== Tb927.10.11660, hypothetical protein, conserved in Trypanosoma brucei ==

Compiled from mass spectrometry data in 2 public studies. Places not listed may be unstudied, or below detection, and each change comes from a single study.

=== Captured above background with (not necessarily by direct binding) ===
- Y14-TurboID pull-down vs parental control, in streptavidin pull-downs from soluble fraction of Trypanosoma brucei procyclic cells: quantified only in Y14 (n=2)
- eYFP-MVP1 pull-down vs untagged parental control, Brij-36 low salt, in anti-GFP pull-downs from procyclic-form Trypanosoma brucei brucei cells: 2.5× (n=3)
- eYFP-MVP1 pull-down vs untagged parental control, Triton X-100 low salt, in anti-GFP pull-downs from procyclic-form Trypanosoma brucei brucei cells: quantified only in eYFP-MVP1 (n=3)